# NCU04443 Quinone oxidoreductase in Neurospora crassa [Q7RZ31]

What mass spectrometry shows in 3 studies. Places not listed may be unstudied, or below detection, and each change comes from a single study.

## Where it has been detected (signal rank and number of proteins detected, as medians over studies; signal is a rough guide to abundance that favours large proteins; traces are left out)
• mycelium [#520 of 3600 (1 study)]
• conidia [#660 of 3600 (1 study)]
• cultured cells [#770 of 3200 (2 studies, 490 to 1000)]